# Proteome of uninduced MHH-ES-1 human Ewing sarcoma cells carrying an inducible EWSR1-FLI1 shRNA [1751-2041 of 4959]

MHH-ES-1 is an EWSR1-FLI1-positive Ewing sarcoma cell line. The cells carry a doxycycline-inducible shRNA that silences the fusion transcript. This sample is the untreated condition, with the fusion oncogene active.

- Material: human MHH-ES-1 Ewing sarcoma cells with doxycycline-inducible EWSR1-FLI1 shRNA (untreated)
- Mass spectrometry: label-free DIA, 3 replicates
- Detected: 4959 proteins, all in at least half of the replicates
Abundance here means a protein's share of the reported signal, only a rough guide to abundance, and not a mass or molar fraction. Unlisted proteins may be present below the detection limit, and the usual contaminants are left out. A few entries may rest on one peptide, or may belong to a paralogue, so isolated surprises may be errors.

gene_name	name	share (ppm)
INTS2	Integrator complex subunit 2	67
PDHX	Pyruvate dehydrogenase protein X component, mitochondrial	67
ATL2	Atlastin-2	67
RPL7L1	Ribosomal protein uL30-like	67
MRPL46	Large ribosomal subunit protein mL46	67
NOSIP	Nitric oxide synthase-interacting protein	67
USP9X	Ubiquitin carboxyl-terminal hydrolase 9X	67
ILVBL	2-hydroxyacyl-CoA lyase 2	67
DAD1	Dolichyl-diphosphooligosaccharide--protein glycosyltransferase subunit DAD1	66
SMARCE1	SWI/SNF-related matrix-associated actin-dependent regulator of chromatin subfamily E member 1	66
PLCB3	1-phosphatidylinositol 4,5-bisphosphate phosphodiesterase beta-3	66
TPX2	Targeting protein for Xklp2	66
GNL1	Guanine nucleotide-binding protein-like 1	66
PCBD2	Pterin-4-alpha-carbinolamine dehydratase 2	66
UBE2V2	Ubiquitin-conjugating enzyme E2 variant 2	66
RBM10	RNA-binding protein 10	66
TAF1	Transcription initiation factor TFIID subunit 1	66
CD81	CD81 antigen	66
MAP4K4	Mitogen-activated protein kinase kinase kinase kinase 4	66
USP24	Ubiquitin carboxyl-terminal hydrolase 24	66
ELP2	Elongator complex protein 2	66
TM9SF2	Transmembrane 9 superfamily member 2	66
SH3PXD2B	SH3 and PX domain-containing protein 2B	66
ATP13A1	Endoplasmic reticulum transmembrane helix translocase	66
ITPR2	Inositol 1,4,5-trisphosphate-gated calcium channel ITPR2	65
CUL2	Cullin-2	65
SMARCC2	SWI/SNF complex subunit SMARCC2	65
GORASP2	Golgi reassembly-stacking protein 2	65
ATAD2	ATPase family AAA domain-containing protein 2	65
YKT6	Synaptobrevin homolog YKT6	65
LAS1L	Ribosomal biogenesis protein LAS1L	65
SCFD1	Sec1 family domain-containing protein 1	65
RPRD1B	Regulation of nuclear pre-mRNA domain-containing protein 1B	65
PPIG	Peptidyl-prolyl cis-trans isomerase G	65
HBS1L	HBS1-like protein	65
LAMC1	Laminin subunit gamma-1	65
RSF1	Remodeling and spacing factor 1	65
NFASC	Neurofascin	65
KIF11	Kinesin-like protein KIF11	65
TUBGCP3	Gamma-tubulin complex component 3	65
RAB3GAP1	Rab3 GTPase-activating protein catalytic subunit	65
STXBP1	Syntaxin-binding protein 1	65
MBD3	Methyl-CpG-binding domain protein 3	65
NOL6	Nucleolar protein 6	64
ARL6IP4	ADP-ribosylation factor-like protein 6-interacting protein 4	64
DCTPP1	dCTP pyrophosphatase 1	64
BAX	Apoptosis regulator BAX	64
PRODH	Proline dehydrogenase 1, mitochondrial	64
SHMT1	Serine hydroxymethyltransferase, cytosolic	64
KIAA1217	Sickle tail protein homolog	64
HSPBP1	Hsp70-binding protein 1	64
SOD1	Superoxide dismutase [Cu-Zn]	64
POLR2E	DNA-directed RNA polymerases I, II, and III subunit RPABC1	64
GSTM4	Glutathione S-transferase Mu 4	64
EIF2B3	Translation initiation factor eIF2B subunit gamma	64
KIF20A	Kinesin-like protein KIF20A	64
LRATD2	Protein LRATD2	64
VTA1	Vacuolar protein sorting-associated protein VTA1 homolog	64
PPFIBP1	Liprin-beta-1	63
OPA1	Dynamin-like GTPase OPA1, mitochondrial	63
RAB3GAP2	Rab3 GTPase-activating protein non-catalytic subunit	63
TBL1XR1	F-box-like/WD repeat-containing protein TBL1XR1	63
PHF6	PHD finger protein 6	63
MAK16	Protein MAK16 homolog	63
ADNP	Activity-dependent neuroprotector homeobox protein	63
MRPS34	Small ribosomal subunit protein mS34	63
MTA1	Metastasis-associated protein MTA1	63
CLINT1	Clathrin interactor 1	63
NUB1	NEDD8 ultimate buster 1	63
CCDC86	Coiled-coil domain-containing protein 86	63
TPM1	Tropomyosin alpha-1 chain	63
STAU2	Double-stranded RNA-binding protein Staufen homolog 2	63
NAPRT	Nicotinate phosphoribosyltransferase	63
PDXK	Pyridoxal kinase	63
PGRMC2	Membrane-associated progesterone receptor component 2	63
DNAJA3	DnaJ homolog subfamily A member 3, mitochondrial	63
RPS26	Small ribosomal subunit protein eS26	63
SYMPK	Symplekin	63
PCYT1A	Choline-phosphate cytidylyltransferase A	62
AFDN	Afadin	62
NUP85	Nuclear pore complex protein Nup85	62
PSMD10	26S proteasome non-ATPase regulatory subunit 10	62
HSD17B2	17-beta-hydroxysteroid dehydrogenase type 2	62
CSTF1	Cleavage stimulation factor subunit 1	62
LRBA	Lipopolysaccharide-responsive and beige-like anchor protein	62
PTPN23	Tyrosine-protein phosphatase non-receptor type 23	62
PPID	Peptidyl-prolyl cis-trans isomerase D	62
PYM1	Partner of Y14 and mago	62
MYO1B	Unconventional myosin-Ib	62
WDFY1	WD repeat and FYVE domain-containing protein 1	62
ECHDC1	Ethylmalonyl-CoA decarboxylase	61
RHOT2	Mitochondrial Rho GTPase 2	61
SAP18	Histone deacetylase complex subunit SAP18	61
SYNM	Synemin	61
CBFB	Core-binding factor subunit beta	61
HMOX1	Heme oxygenase 1	61
RACGAP1	Rac GTPase-activating protein 1	61
EIF2B4	Translation initiation factor eIF2B subunit delta	61
CDV3	Protein CDV3 homolog	61
CEP170	Centrosomal protein of 170 kDa	61
DIMT1	Dimethyladenosine transferase	61
CLTA	Clathrin light chain A	61
YES1	Tyrosine-protein kinase Yes	61
PGP	Glycerol-3-phosphate phosphatase	61
MAP2K2	Dual specificity mitogen-activated protein kinase kinase 2	60
PITRM1	Presequence protease, mitochondrial	60
RBM27	RNA-binding protein 27	60
MRPS9	Small ribosomal subunit protein uS9m	60
HDGFL2	Hepatoma-derived growth factor-related protein 2	60
LANCL2	LanC-like protein 2	60
DBNL	Drebrin-like protein	60
LSM2	U6 snRNA-associated Sm-like protein LSm2	60
IGF2BP2	Insulin-like growth factor 2 mRNA-binding protein 2	60
POFUT1	GDP-fucose protein O-fucosyltransferase 1	60
MRPL11	Large ribosomal subunit protein uL11m	60
OAS2	2'-5'-oligoadenylate synthase 2	60
MYL6	Myosin light polypeptide 6	60
STK4	Serine/threonine-protein kinase 4	60
RAPH1	Ras-associated and pleckstrin homology domains-containing protein 1	60
RER1	Protein RER1	60
DDRGK1	DDRGK domain-containing protein 1	60
ACAD9	Complex I assembly factor ACAD9, mitochondrial	60
EXOSC9	Exosome complex component RRP45	60
GOLGA4	Golgin subfamily A member 4	60
VAV2	Guanine nucleotide exchange factor VAV2	59
SLC25A22	Mitochondrial glutamate carrier 1	59
UBR5	E3 ubiquitin-protein ligase UBR5	59
GSS	Glutathione synthetase	59
CDC40	Pre-mRNA-processing factor 17	59
AGK	Acylglycerol kinase, mitochondrial	59
USP47	Ubiquitin carboxyl-terminal hydrolase 47	59
PARN	Poly(A)-specific ribonuclease PARN	59
TOP2B	DNA topoisomerase 2-beta	59
LGALS3BP	Galectin-3-binding protein	59
RNF40	E3 ubiquitin-protein ligase BRE1B	59
MMAB	Corrinoid adenosyltransferase MMAB	59
NEK7	Serine/threonine-protein kinase Nek7	59
MAP7D1	MAP7 domain-containing protein 1	59
TRNT1	CCA tRNA nucleotidyltransferase 1, mitochondrial	59
ARHGAP9	Rho GTPase-activating protein 9	59
SWAP70	Switch-associated protein 70	59
TMED2	Transmembrane emp24 domain-containing protein 2	59
EPN3	Epsin-3	59
PRXL2A	Peroxiredoxin-like 2A	58
HGS	Hepatocyte growth factor-regulated tyrosine kinase substrate	58
HELLS	Lymphoid-specific helicase	58
CEBPZ	CCAAT/enhancer-binding protein zeta	58
FANCI	Fanconi anemia group I protein	58
GALNT2	Polypeptide N-acetylgalactosaminyltransferase 2	58
SPECC1L	Cytospin-A	58
CTH	Cystathionine gamma-lyase	58
QKI	KH domain-containing RNA-binding protein QKI	58
PREB	Guanine nucleotide-exchange factor SEC12	58
KIF14	Kinesin-like protein KIF14	58
OSGEP	tRNA N6-adenosine threonylcarbamoyltransferase	58
UTP4	U3 small nucleolar RNA-associated protein 4 homolog	58
PWP2	Periodic tryptophan protein 2 homolog	58
ORC3	Origin recognition complex subunit 3	58
CCNY	Cyclin-Y	58
BROX	BRO1 domain-containing protein BROX	58
SPTLC1	Serine palmitoyltransferase 1	57
AHCTF1	Protein ELYS	57
ZC3H18	Zinc finger CCCH domain-containing protein 18	57
SCYL1	N-terminal kinase-like protein	57
NUP54	Nucleoporin p54	57
HSPG2	Basement membrane-specific heparan sulfate proteoglycan core protein	57
LZIC	Protein LZIC	57
CDK4	Cyclin-dependent kinase 4	57
MESD	LRP chaperone MESD	57
UBE2Z	Ubiquitin-conjugating enzyme E2 Z	57
CELF1	CUGBP Elav-like family member 1	57
GYS1	Glycogen [starch] synthase, muscle	57
UACA	Uveal autoantigen with coiled-coil domains and ankyrin repeats	57
JAK1	Tyrosine-protein kinase JAK1	57
PTCD3	Small ribosomal subunit protein mS39	57
ST13	Hsc70-interacting protein	57
MAP2K1	Dual specificity mitogen-activated protein kinase kinase 1	57
HCCS	Holocytochrome c-type synthase	57
HECTD3	E3 ubiquitin-protein ligase HECTD3	57
CHCHD1	Small ribosomal subunit protein mS37	57
AKR7A2	Aflatoxin B1 aldehyde reductase member 2	57
HIBCH	3-hydroxyisobutyryl-CoA hydrolase, mitochondrial	57
MEPCE	7SK snRNA methylphosphate capping enzyme	57
SPART	Spartin	57
DDI2	Protein DDI1 homolog 2	57
ITGB6	Integrin beta-6	57
RFC3	Replication factor C subunit 3	56
CDK16	Cyclin-dependent kinase 16	56
PPP2R1B	Serine/threonine-protein phosphatase 2A 65 kDa regulatory subunit A beta isoform	56
NIP7	60S ribosome subunit biogenesis protein NIP7 homolog	56
RNMT	mRNA cap guanine-N(7) methyltransferase	56
MCCC1	Methylcrotonoyl-CoA carboxylase subunit alpha, mitochondrial	56
DENND5A	DENN domain-containing protein 5A	56
GLYR1	Cytokine-like nuclear factor N-PAC	56
COPS6	COP9 signalosome complex subunit 6	56
CUTA	Protein CutA	56
POLA1	DNA polymerase alpha catalytic subunit	56
VIRMA	Protein virilizer homolog	56
SEC24D	Protein transport protein Sec24D	56
EXOC4	Exocyst complex component 4	56
CWC27	Spliceosome-associated protein CWC27 homolog	55
BANF1	Barrier-to-autointegration factor	55
PPM1F	Protein phosphatase 1F	55
ABCB11	Bile salt export pump	55
ACOT9	Acyl-coenzyme A thioesterase 9, mitochondrial	55
WDR18	WD repeat-containing protein 18	55
RBM4	RNA-binding protein 4	55
TEX10	Testis-expressed protein 10	55
MIA3	Transport and Golgi organization protein 1 homolog	55
FOXK2	Forkhead box protein K2	55
CD2AP	CD2-associated protein	55
DPYSL4	Dihydropyrimidinase-related protein 4	55
ATP6V1E1	V-type proton ATPase subunit E 1	55
DNAJB11	DnaJ homolog subfamily B member 11	55
RASGRP4	RAS guanyl-releasing protein 4	55
GSDMD	Gasdermin-D	54
PPP2R5D	Serine/threonine-protein phosphatase 2A 56 kDa regulatory subunit delta isoform	54
SPN	Leukosialin	54
GEMIN4	Gem-associated protein 4	54
ERLIN1	Erlin-1	54
PPP6C	Serine/threonine-protein phosphatase 6 catalytic subunit	54
MARCKS	Myristoylated alanine-rich C-kinase substrate	54
RP2	Protein XRP2	54
LAMB2	Laminin subunit beta-2	54
LARP4	La-related protein 4	54
DERL2	Derlin-2	54
DPP8	Dipeptidyl peptidase 8	54
LYAR	Cell growth-regulating nucleolar protein	54
M6PR	Cation-dependent mannose-6-phosphate receptor	54
ZMPSTE24	CAAX prenyl protease 1 homolog	54
L1RE1	LINE-1 retrotransposable element ORF1 protein	54
FAM120A	Constitutive coactivator of PPAR-gamma-like protein 1	54
CUL4B	Cullin-4B	54
PTK2B	Protein-tyrosine kinase 2-beta	54
ABHD6	Monoacylglycerol lipase ABHD6	54
SCYL2	SCY1-like protein 2	53
MAP1S	Microtubule-associated protein 1S	53
MRPL37	Large ribosomal subunit protein mL37	53
MCCC2	Methylcrotonoyl-CoA carboxylase beta chain, mitochondrial	53
MRPL38	Large ribosomal subunit protein mL38	53
MYDGF	Myeloid-derived growth factor	53
RAP1A	Ras-related protein Rap-1A	53
MTCH1	Mitochondrial carrier homolog 1	53
SUPV3L1	ATP-dependent RNA helicase SUPV3L1, mitochondrial	53
FNTA	Protein farnesyltransferase/geranylgeranyltransferase type-1 subunit alpha	53
METTL13	eEF1A lysine and N-terminal methyltransferase	53
RMDN1	Regulator of microtubule dynamics protein 1	53
MRPL23	Large ribosomal subunit protein uL23m	53
SLC7A5	Large neutral amino acids transporter small subunit 1	53
SNX18	Sorting nexin-18	53
ZYX	Zyxin	53
SLC25A11	Mitochondrial 2-oxoglutarate/malate carrier protein	53
MRPL2	Large ribosomal subunit protein uL2m	53
TMX2	Thioredoxin-related transmembrane protein 2	53
YARS2	Tyrosine--tRNA ligase, mitochondrial	53
UQCRFS1	Cytochrome b-c1 complex subunit Rieske, mitochondrial	52
PABPC4	Polyadenylate-binding protein 4	52
TIA1	Cytotoxic granule associated RNA binding protein TIA1	52
NT5C2	Cytosolic purine 5'-nucleotidase	52
WHRN	Whirlin	52
ADD3	Gamma-adducin	52
ADCK2	Uncharacterized aarF domain-containing protein kinase 2	52
GCLM	Glutamate--cysteine ligase regulatory subunit	52
CTNNBL1	Beta-catenin-like protein 1	52
SPARC	SPARC	52
KDM2A	Lysine-specific demethylase 2A	52
JMJD6	Bifunctional arginine demethylase and lysyl-hydroxylase JMJD6	52
PQBP1	Polyglutamine-binding protein 1	52
AP3M1	AP-3 complex subunit mu-1	52
POLR1A	DNA-directed RNA polymerase I subunit RPA1	52
WASHC4	WASH complex subunit 4	52
PAPOLA	Poly(A) polymerase alpha	52
BCAT2	Branched-chain-amino-acid aminotransferase, mitochondrial	52
FCGRT	IgG receptor FcRn large subunit p51	52
GNG5	Guanine nucleotide-binding protein G(I)/G(S)/G(O) subunit gamma-5	52
ILK	Scaffold protein ILK	52
RBM19	Probable RNA-binding protein 19	51
KRR1	KRR1 small subunit processome component homolog	51
CDK2	Cyclin-dependent kinase 2	51
GOLGA2	Golgin subfamily A member 2	51
TLR2	Toll-like receptor 2	51
SLFN11	Schlafen family member 11	51
DNAH5	Dynein axonemal heavy chain 5	51
VPS26B	Vacuolar protein sorting-associated protein 26B	51
PPP4R2	Serine/threonine-protein phosphatase 4 regulatory subunit 2	51
ZRANB2	Zinc finger Ran-binding domain-containing protein 2	51
HPS3	BLOC-2 complex member HPS3	51
XAB2	Pre-mRNA-splicing factor SYF1	51
HTT	Huntingtin	51
CDC27	Cell division cycle protein 27 homolog	50
KIF2C	Kinesin-like protein KIF2C	50